At4g27120, DDRGK domain-containing protein 1 in Arabidopsis thaliana

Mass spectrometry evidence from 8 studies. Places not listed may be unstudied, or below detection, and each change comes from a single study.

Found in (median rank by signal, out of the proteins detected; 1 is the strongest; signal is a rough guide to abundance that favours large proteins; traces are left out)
• seed  #2200 of 7800 (1 study)
• seedling  #3400 of 5100 (2 studies)
• whole plant  #5200 of 10000 (1 study)

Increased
• Arabidopsis thaliana plants | carbon starvation vs control with carbon, in atg5 knockout | 2.3x (n=4)
• Arabidopsis thaliana plants | nitrogen starvation vs control with nitrogen, in atg8 nine-gene mutant | 1.6x (n=4)

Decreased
• Arabidopsis thaliana plants | carbon starvation vs control with carbon, in atg8 nine-gene mutant | 2x (n=4)

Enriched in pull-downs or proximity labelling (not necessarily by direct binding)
• streptavidin pull-downs from roots of Arabidopsis thaliana seedlings fed biotin | CASP1-TurboID vs plasma membrane TurboID (SYP122) | quantified only in CASP1-TurboID (n=3)
• streptavidin pull-downs of biotinylated proteins from 4-day-old Arabidopsis thaliana seedlings | PNET1-TurboID pull-down vs wild type | quantified only in PNET1-TurboID (n=2)

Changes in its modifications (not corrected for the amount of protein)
• S77 and/or S79 phosphorylation (Q94C53): Arabidopsis thaliana suspension cell cultures | phosphate vs phosphate-starved | 3.9x lower (n=4)